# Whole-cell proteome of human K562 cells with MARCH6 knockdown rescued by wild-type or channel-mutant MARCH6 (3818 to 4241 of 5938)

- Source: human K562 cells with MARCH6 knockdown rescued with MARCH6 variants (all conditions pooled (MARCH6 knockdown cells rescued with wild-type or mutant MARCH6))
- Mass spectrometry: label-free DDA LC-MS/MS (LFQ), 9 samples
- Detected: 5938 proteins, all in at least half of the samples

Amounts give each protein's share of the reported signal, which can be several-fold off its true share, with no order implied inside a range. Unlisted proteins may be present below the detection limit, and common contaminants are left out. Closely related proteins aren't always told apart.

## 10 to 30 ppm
Mitochondrial potassium channel ATP-binding subunit (ABCB8); Arf-GAP with coiled-coil, ANK repeat and PH domain-containing protein 2 (ACAP2); Acyl-CoA-binding domain-containing protein 6 (ACBD6); Long-chain-fatty-acid--CoA ligase 4 (ACSL4); Acyl-coenzyme A synthetase ACSM3, mitochondrial (ACSM3); Actin-related protein 10 (ACTR10); Actin-related protein 6 (ACTR6); Disintegrin and metalloproteinase domain-containing protein 10 (ADAM10); Adhesion G protein-coupled receptor E5 (ADGRE5); Type-1 angiotensin II receptor-associated protein (AGTRAP); Axin interactor, dorsalization-associated protein (AIDA); A-kinase anchor protein 1, mitochondrial (AKAP1); A-kinase anchor protein 17A (AKAP17A); RAC-beta serine/threonine-protein kinase (AKT2); Chitobiosyldiphosphodolichol beta-mannosyltransferase (ALG1); Dolichyl pyrophosphate Man9GlcNAc2 alpha-1,3-glucosyltransferase (ALG6); Anaphase-promoting complex subunit 16 (ANAPC16); Ankyrin repeat and LEM domain-containing protein 2 (ANKLE2); Serine/threonine-protein phosphatase 6 regulatory ankyrin repeat subunit C (ANKRD52); Ankyrin repeat domain-containing protein 54 (ANKRD54); tRNA endonuclease ANKZF1 (ANKZF1); Anillin (ANLN).
Annexin A4 (ANXA4); Aprataxin (APTX); ADP-ribosylation factor GTPase-activating protein 3 (ARFGAP3); Rho GTPase-activating protein 4 (ARHGAP4); Rho GTPase-activating protein 6 (ARHGAP6); Protein ARK2N (ARK2N); Armadillo repeat-containing protein 8 (ARMC8); Armadillo repeat-containing X-linked protein 3 (ARMCX3); Activating signal cointegrator 1 complex subunit 2 (ASCC2); Probable bifunctional dTTP/UTP pyrophosphatase/methyltransferase protein (ASMTL); Tether containing UBX domain for GLUT4 (ASPSCR1); Ubiquitin-like protein ATG12 (ATG12); Autophagy-related protein 2 homolog A (ATG2A); Cysteine protease ATG4C (ATG4C); Plasma membrane calcium-transporting ATPase 1 (ATP2B1); 2-oxoisovalerate dehydrogenase subunit alpha, mitochondrial (BCKDHA); BCL-6 corepressor (BCOR); Biogenesis of lysosome-related organelles complex 1 subunit 5 (BLOC1S5); Biogenesis of lysosome-related organelles complex 1 subunit 6 (BLOC1S6); Golgi-resident adenosine 3',5'-bisphosphate 3'-phosphatase (BPNT2); Nucleosome-remodeling factor subunit BPTF (BPTF); Bromodomain and WD repeat-containing protein 1 (BRWD1).
Protein Njmu-R1 (C17orf75); UPF0449 protein C19orf25 (C19orf25); Uncharacterized protein C19orf47 (C19orf47); Uncharacterized protein C1orf122 (C1orf122); UPF0690 protein C1orf52 (C1orf52); Small membrane A-kinase anchor protein (C2orf88); Caspase-2 (CASP2); Caspase-6 (CASP6); E3 ubiquitin-protein ligase Hakai (CBLL1); Coiled-coil and C2 domain-containing protein 1A (CC2D1A); Coiled-coil domain-containing protein 134 (CCDC134); Coiled-coil domain-containing protein 22 (CCDC22); Coiled-coil domain-containing protein 25 (CCDC25); Coiled-coil domain-containing protein 32 (CCDC32); Mitochondrial potassium channel (CCDC51); Thyroid transcription factor 1-associated protein 26 (CCDC59); Coiled-coil domain-containing protein 77 (CCDC77); Coiled-coil domain-containing protein 9 (CCDC9); Cyclin-K (CCNK); Cell division cycle-associated protein 3 (CDCA3); Cyclin-dependent kinase 4 (CDK4); Centrosomal protein of 44 kDa (CEP44).
Cilia- and flagella-associated protein 36 (CFAP36); CGG triplet repeat-binding protein 1 (CGGBP1); Protein CIP2A (CIP2A); Cip1-interacting zinc finger protein (CIZ1); Cytoskeleton-associated protein 2 (CKAP2); Battenin (CLN3); COX assembly mitochondrial protein homolog (CMC1); CCR4-NOT transcription complex subunit 6 (CNOT6); Consortin (CNST); Conserved oligomeric Golgi complex subunit 7 (COG7); Procollagen galactosyltransferase 2 (COLGALT2); COMM domain-containing protein 3 (COMMD3); NADPH-dependent 3-demethoxyubiquinone 3-hydroxylase, mitochondrial (COQ7); Heme A synthase COX15 (COX15); Cancer/testis antigen 47A (CT47A1); Catenin alpha-2 (CTNNA2); Cytochrome b5 (CYB5A); Cytochrome P450 20A1 (CYP20A1); Lariat debranching enzyme (DBR1); Putative hydrolase DDAH2 (DDAH2); Dehydrogenase/reductase SDR family member 2, mitochondrial (DHRS2); Putative ATP-dependent RNA helicase DHX57 (DHX57).
Death-inducer obliterator 1 (DIDO1); Disks large homolog 1 (DLG1); DNA methyltransferase 1-associated protein 1 (DMAP1); DNA replication ATP-dependent helicase/nuclease DNA2 (DNA2); Dynein axonemal assembly factor 10 (DNAAF10); Protein kintoun (DNAAF2); DnaJ homolog subfamily C member 3 (DNAJC3); Dedicator of cytokinesis protein 7 (DOCK7); Docking protein 1 (DOK1); Dolichyldiphosphatase 1 (DOLPP1); Diphthine--ammonia ligase (DPH6); Protein ecdysoneless homolog (ECD); Evolutionarily conserved signaling intermediate in Toll pathway, mitochondrial (ECSIT); Ectodysplasin-A receptor-associated adapter protein (EDARADD); Histone-lysine N-methyltransferase EHMT2 (EHMT2); RNA polymerase II elongation factor ELL (ELL); ELMO domain-containing protein 2 (ELMOD2); Elongator complex protein 5 (ELP5); ER membrane protein complex subunit 10 (EMC10); BRCA2-interacting transcriptional repressor EMSY (EMSY); Endonuclease domain-containing 1 protein (ENDOD1); DNA excision repair protein ERCC-6-like (ERCC6L).
Erythroid membrane-associated protein (ERMAP); Splicing factor ESS-2 homolog (ESS2); Electron transfer flavoprotein-ubiquinone oxidoreductase, mitochondrial (ETFDH); Protein phosphatase EYA3 (EYA3); Protein FAM184B (FAM184B); Protein FAM210A (FAM210A); Protein FAM91A1 (FAM91A1); Fatty acyl-CoA reductase 1 (FAR1); F-box/LRR-repeat protein 12 (FBXL12); F-box only protein 11 (FBXO11); F-box only protein 4 (FBXO4); F-BAR domain only protein 1 (FCHO1); Ferredoxin-2, mitochondrial (FDX2); FAD-dependent oxidoreductase domain-containing protein 1 (FOXRED1); Alpha-ketoglutarate-dependent dioxygenase FTO (FTO); FYVE and coiled-coil domain-containing protein 1 (FYCO1); Glutamine amidotransferase-like class 1 domain-containing protein 1 (GATD1); Lysophospholipase D GDPD1 (GDPD1); Guanine nucleotide-binding protein subunit alpha-11 (GNA11); Guanine nucleotide-binding protein subunit beta-4 (GNB4); Bifunctional UDP-N-acetylglucosamine 2-epimerase/N-acetylmannosamine kinase (GNE); N-acetylglucosamine-6-sulfatase (GNS).
Golgin subfamily B member 1 (GOLGB1); Golgi phosphoprotein 3-like (GOLPH3L); G patch domain-containing protein 8 (GPATCH8); Gephyrin (GPHN); GPN-loop GTPase 3 (GPN3); Phospholipid hydroperoxide glutathione peroxidase GPX4 (GPX4); Growth factor receptor-bound protein 10 (GRB10); GRIP1-associated protein 1 (GRIPAP1); GSK3B-interacting protein (GSKIP); Glutathione S-transferase Mu 2 (GSTM2); General transcription factor IIH subunit 3 (GTF2H3); General transcription factor IIH subunit 4 (GTF2H4); Translation factor GUF1, mitochondrial (GUF1); HAUS augmin-like complex subunit 3 (HAUS3); HAUS augmin-like complex subunit 7 (HAUS7); Histone deacetylase 5 (HDAC5); Probable E3 ubiquitin-protein ligase HERC1 (HERC1); Huntingtin-interacting protein 1-related protein (HIP1R); Protein HIRA (HIRA); Biotin--protein ligase (HLCS); Abasic site processing protein HMCES (HMCES); Protein Hook homolog 3 (HOOK3).
Heat shock 70 kDa protein 13 (HSPA13); Huntingtin (HTT); Interferon-induced 35 kDa protein (IFI35); Interferon-related developmental regulator 1 (IFRD1); Inhibitor of nuclear factor kappa-B kinase-interacting protein (IKBIP); 2-hydroxyacyl-CoA lyase 2 (ILVBL); Integrator complex subunit 2 (INTS2); IQ motif and SEC7 domain-containing protein 1 (IQSEC1); Interleukin-1 receptor-associated kinase 1 (IRAK1); E3 ubiquitin-protein ligase Itchy homolog (ITCH); Influenza virus NS1A-binding protein (IVNS1ABP); Probable JmjC domain-containing histone demethylation protein 2C (JMJD1C); Katanin p60 ATPase-containing subunit A1 (KATNA1); BTB/POZ domain-containing protein KCTD3 (KCTD3); Kinesin-like protein KIF13B (KIF13B); Kinesin-like protein KIF15 (KIF15); Kinesin-like protein KIF20A (KIF20A); Kinesin heavy chain isoform 5A (KIF5A); DNA/RNA-binding protein KIN17 (KIN); Kinesin light chain 2 (KLC2); Kelch-like protein 18 (KLHL18); Histone-lysine N-methyltransferase KMT5C (KMT5C).
Lysine-rich nucleolar protein 1 (KNOP1); Kynurenine--oxoglutarate transaminase 1 (KYAT1); Lysocardiolipin acyltransferase 1 (LCLAT1); Inner nuclear membrane protein Man1 (LEMD3); Galectin-8 (LGALS8); Lipoyl synthase, mitochondrial (LIAS); DNA ligase 4 (LIG4); LIM domain-containing protein 1 (LIMD1); VIP36-like protein (LMAN2L); Lipolysis-stimulated lipoprotein receptor (LSR); MAP kinase-activating death domain protein (MADD); Repressor of RNA polymerase III transcription MAF1 homolog (MAF1); Melanoma-associated antigen C1 (MAGEC1); Microtubule-associated protein 1S (MAP1S); Mitogen-activated protein kinase kinase kinase 20 (MAP3K20); Mitogen-activated protein kinase 8 (MAPK8); Serine/threonine-protein kinase MARK2 (MARK2); MAP/microtubule affinity-regulating kinase 3 (MARK3); Germinal-center associated nuclear protein (MCM3AP); Mitochondrial calcium uniporter regulator 1 (MCUR1); Methyl-CpG-binding protein 2 (MECP2); Enoyl-[acyl-carrier-protein] reductase, mitochondrial (MECR).
Mediator of RNA polymerase II transcription subunit 10 (MED10); Mediator of RNA polymerase II transcription subunit 11 (MED11); Mediator of RNA polymerase II transcription subunit 16 (MED16); Mediator of RNA polymerase II transcription subunit 21 (MED21); Mediator of RNA polymerase II transcription subunit 24 (MED24); Mediator of RNA polymerase II transcription subunit 25 (MED25); Mediator of RNA polymerase II transcription subunit 28 (MED28); Mediator of RNA polymerase II transcription subunit 6 (MED6); Mediator of RNA polymerase II transcription subunit 9 (MED9); Lactadherin (MFGE8); Mitochondrial genome maintenance exonuclease 1 (MGME1); MICAL-like protein 2 (MICALL2); Mid1-interacting protein 1 (MID1IP1); Mitochondrial dynamics protein MIEF1 (MIEF1); GATOR2 complex protein MIOS (MIOS); Muskelin (MKLN1); Myeloid leukemia factor 2 (MLF2); Target of rapamycin complex subunit LST8 (MLST8); Small ribosomal subunit protein uS11m (MRPS11); Protein misato homolog 1 (MSTO1); Metastasis-associated protein MTA3 (MTA3); Mitochondrial fission process protein 1 (MTFP1).
Mitochondrial fission regulator 1-like (MTFR1L); Myotubularin (MTM1); Poly(A) RNA polymerase, mitochondrial (MTPAP); Myeloid differentiation primary response protein MyD88 (MYD88); Myosin light chain 6B (MYL6B); Unconventional myosin-Ic (MYO1C); Unconventional myosin-Id (MYO1D); Unconventional myosin-VI (MYO6); N-alpha-acetyltransferase 40 (NAA40); Alpha-N-acetylgalactosaminidase (NAGA); Nicotinate phosphoribosyltransferase (NAPRT); Protein arginine methyltransferase NDUFAF7, mitochondrial (NDUFAF7); Adaptin ear-binding coat-associated protein 1 (NECAP1); Nectin-2 (NECTIN2); Serine/threonine-protein kinase Nek1 (NEK1); Serine/threonine-protein kinase Nek7 (NEK7); Nestin (NES); NF-kappa-B inhibitor beta (NFKBIB); NF-X1-type zinc finger protein NFXL1 (NFXL1); NF-kappa-B-activating protein (NKAP/NKAPL); Nitric oxide-associated protein 1 (NOA1); NOP protein chaperone 1 (NOPCHAP1).
NPC intracellular cholesterol transporter 1 (NPC1); Nuclear receptor 2C2-associated protein (NR2C2AP); Non-structural maintenance of chromosomes element 3 homolog (NSMCE3); Nuclear speckle splicing regulatory protein 1 (NSRP1); U8 snoRNA-decapping enzyme (NUDT16); Tudor-interacting repair regulator protein (NUDT16L1); Acyl-coenzyme A diphosphatase NUDT19 (NUDT19); Nucleoporin NUP42 (NUP42); Nuclear valosin-containing protein-like (NVL); 5-oxoprolinase (OPLAH); ORM1-like protein 1 (ORMDL1); Partitioning defective 6 homolog beta (PARD6B); Poly(ADP-ribose) glycohydrolase (PARG); PAX-interacting protein 1 (PAXIP1); Pre-B-cell leukemia transcription factor 2 (PBX2); Pterin-4-alpha-carbinolamine dehydratase 2 (PCBD2); Propionyl-CoA carboxylase alpha chain, mitochondrial (PCCA); Propionyl-CoA carboxylase beta chain, mitochondrial (PCCB); Pericentrin (PCNT); Phosducin-like protein (PDCL); 6-phosphofructo-2-kinase/fructose-2,6-bisphosphatase 2 (PFKFB2); 6-phosphofructo-2-kinase/fructose-2,6-bisphosphatase 4 (PFKFB4).
Geranylgeranyl transferase type-1 subunit beta (PGGT1B); Pleckstrin homology-like domain family B member 1 (PHLDB1); Phosphatidylinositol 4-kinase beta (PI4KB); GPI-anchor transamidase (PIGK); GPI-anchor transamidase component PIGU (PIGU); Phosphoinositide 3-kinase regulatory subunit 4 (PIK3R4); Phosphatidylserine decarboxylase proenzyme, mitochondrial (PISD); Plakophilin-4 (PKP4); Inactive phospholipase C-like protein 1 (PLCL1); Pleckstrin homology domain-containing family F member 1 (PLEKHF1); Perilipin-2 (PLIN2); Calcium-independent phospholipase A2-gamma (PNPLA8); DNA-directed RNA polymerase III subunit RPC7 (POLR3G); Ribonuclease P/MRP protein subunit POP5 (POP5); Protein phosphatase 1A (PPM1A); Protein phosphatase 1 regulatory subunit 14C (PPP1R14C); Phostensin (PPP1R18); Protein kinase C delta type (PRKCD); PRKR-interacting protein 1 (PRKRIP1); Presenilin-1 (PSEN1/PSEN2); Proline-serine-threonine phosphatase-interacting protein 2 (PSTPIP2); Pentatricopeptide repeat-containing protein 2, mitochondrial (PTCD2).
Phosphatidylserine synthase 2 (PTDSS2); Focal adhesion kinase 1 (PTK2); Protein-tyrosine kinase 2-beta (PTK2B); Tyrosine-protein phosphatase non-receptor type 12 (PTPN12); Tyrosine-protein phosphatase non-receptor type 2 (PTPN2); Pumilio homolog 2 (PUM2); Pseudouridylate synthase PUS7L (PUS7L); Pyrroline-5-carboxylate reductase 3 (PYCR3); Glutaminyl-peptide cyclotransferase-like protein (QPCTL); R3H domain-containing protein 4 (R3HDM4); Cell cycle checkpoint control protein RAD9A (RAD9A); RNA guanine-N7 methyltransferase activating subunit (RAMAC/RAMACL); Retinol dehydrogenase 14 (RDH14); ATP-dependent DNA helicase Q5 (RECQL5); Replication factor C subunit 1 (RFC1); Rhox homeobox family member 2 (RHOXF2/RHOXF2B); Serine/threonine-protein kinase RIO3 (RIOK3); RING finger protein 214 (RNF214); E3 ubiquitin-protein ligase RNF220 (RNF220); mRNA-capping enzyme (RNGTT); Rho-associated protein kinase 1 (ROCK1); Ribonuclease P protein subunit p25-like protein (RPP25L).
Ribonuclease P protein subunit p38 (RPP38); Regulation of nuclear pre-mRNA domain-containing protein 2 (RPRD2); Ribosomal protein S6 kinase beta-1 (RPS6KB1); Ribosomal protein S6 kinase beta-2 (RPS6KB2); Ras-related GTP-binding protein A (RRAGA/RRAGB); Ras-responsive element-binding protein 1 (RREB1); Secretory carrier-associated membrane protein 1 (SCAMP1); Scavenger receptor class B member 1 (SCARB1); Lysosome membrane protein 2 (SCARB2); Selenocysteine lyase (SCLY); Protein SCO2 homolog, mitochondrial (SCO2); Secernin-3 (SCRN3); Succinate dehydrogenase assembly factor 2, mitochondrial (SDHAF2); Protein sel-1 homolog 1 (SEL1L); Selenoprotein F (SELENOF); Sentrin-specific protease 3 (SENP3); Small EDRK-rich factor 2 (SERF2); Histone-lysine N-methyltransferase SETD2 (SETD2); Splicing factor, suppressor of white-apricot homolog (SFSWAP); SAGA-associated factor 29 (SGF29); Suppressor of IKBKE 1 (SIKE1); NAD-dependent protein deacetylase sirtuin-1 (SIRT1).
Peroxisomal membrane protein PMP34 (SLC25A17); Mitochondrial thiamine pyrophosphate carrier (SLC25A19); Mitochondrial adenyl nucleotide antiporter SLC25A25 (SLC25A25); Mitochondrial coenzyme A transporter SLC25A42 (SLC25A42); Long-chain fatty acid transport protein 4 (SLC27A4); Sodium-coupled neutral amino acid symporter 1 (SLC38A1); Mothers against decapentaplegic homolog 3 (SMAD3); Structural maintenance of chromosomes protein 5 (SMC5); Nonsense-mediated mRNA decay factor SMG7 (SMG7); Sorting nexin-15 (SNX15); Sorting nexin-17 (SNX17); Sperm-associated antigen 7 (SPAG7); Signal peptide peptidase-like 2A (SPPL2A); Serum response factor-binding protein 1 (SRFBP1); SRSF protein kinase 2 (SRPK2); Signal transducing adapter molecule 2 (STAM2); Steroidogenic acute regulatory protein, mitochondrial (STAR); Signal transducer and activator of transcription 6 (STAT6); Striatin-3 (STRN3); Syntaxin-16 (STX16); Syntaxin-17 (STX17); Syntaxin-binding protein 1 (STXBP1).
SURP and G-patch domain-containing protein 1 (SUGP1); SUN domain-containing protein 2 (SUN2); Pre-mRNA-splicing factor SYF2 (SYF2); Transcription initiation factor TFIID subunit 10 (TAF10); Transcription initiation factor TFIID subunit 2 (TAF2); Transcription initiation factor TFIID subunit 6 (TAF6); Transcription initiation factor TFIID subunit 7 (TAF7); Transcription initiation factor TFIID subunit 8 (TAF8); Transcription initiation factor TFIID subunit 9 (TAF9); Protein TASOR (TASOR); TBC1 domain family member 23 (TBC1D23); TBC1 domain family member 24 (TBC1D24); Tudor domain-containing protein 3 (TDRD3); Terminal nucleotidyltransferase 4B (TENT4B); Testis-expressed protein 264 (TEX264); Transcription factor Dp-1 (TFDP1); Transforming growth factor beta-1 proprotein (TGFB1); 52 kDa repressor of the inhibitor of the protein kinase (THAP12); Threonine synthase-like 1 (THNSL1); Mitochondrial import inner membrane translocase subunit Tim10 B (TIMM10B); Complex I assembly factor TIMMDC1, mitochondrial (TIMMDC1); Transmembrane emp24 domain-containing protein 1 (TMED1).
Transmembrane protein 161A (TMEM161A); Transmembrane protein 192 (TMEM192); BTB/POZ domain-containing adapter for CUL3-mediated RhoA degradation protein 2 (TNFAIP1); Torsin-1A (TOR1A); Torsin-4A (TOR4A); Tumor necrosis factor receptor type 1-associated DEATH domain protein (TRADD); Trafficking protein particle complex subunit 1 (TRAPPC1); Trafficking protein particle complex subunit 11 (TRAPPC11); Trafficking protein particle complex subunit 2B (TRAPPC2B/TRAPPC2); Trafficking protein particle complex subunit 2-like protein (TRAPPC2L); Transcription intermediary factor 1-alpha (TRIM24); tRNA wybutosine-synthesizing protein 2 homolog (TRMT12); Pseudouridylate synthase TRUB1 (TRUB1); tRNA-splicing endonuclease subunit Sen34 (TSEN34); TELO2-interacting protein 2 (TTI2); Tubulin alpha chain-like 3 (TUBAL3); Gamma-tubulin complex component 3 (TUBGCP3); E3 ubiquitin-protein ligase UBR1 (UBR1); UBX domain-containing protein 6 (UBXN6); Ubiquinol-cytochrome c reductase complex assembly factor 6 (UQCC6); Unconventional prefoldin RPB5 interactor 1 (URI1); Vesicle transport protein USE1 (USE1).
Upstream stimulatory factor 1 (USF1); Ubiquitin carboxyl-terminal hydrolase 22 (USP22); Deubiquitinating protein VCPIP1 (VCPIP1); Vacuolar protein sorting-associated protein 18 homolog (VPS18); Vacuolar protein sorting-associated protein 26B (VPS26B); Vacuolar protein-sorting-associated protein 36 (VPS36); Vacuolar protein sorting-associated protein 4B (VPS4B); Tryptophan--tRNA ligase, mitochondrial (WARS2); Putative WAS protein family homolog 3 (WASH3P/WASH2P/WASH6P/…); WW domain-binding protein 4 (WBP4); WD repeat and coiled-coil-containing protein (WDCP); WD repeat domain phosphoinositide-interacting protein 4 (WDR45); WD repeat-containing protein 76 (WDR76); Serine/threonine-protein kinase WNK1 (WNK1); Exportin-6 (XPO6); DNA repair protein XRCC4 (XRCC4); 5'-3' exoribonuclease 1 (XRN1); Splicing factor YJU2 (YJU2); YTH domain-containing protein 1 (YTHDC1); Zinc finger CCCH domain-containing protein 8 (ZC3H8); Zinc finger CCHC domain-containing protein 9 (ZCCHC9); Zinc finger protein 24 (ZNF24).
Zinc finger protein 385A (ZNF385A); E3 SUMO-protein ligase ZNF451 (ZNF451); Zinc finger protein 595 (ZNF595/ZNF519); Zinc finger protein 787 (ZNF787); NFX1-type zinc finger-containing protein 1 (ZNFX1); Zinc-regulated GTPase metalloprotein activator 1B (ZNG1B/ZNG1A/ZNG1F/…).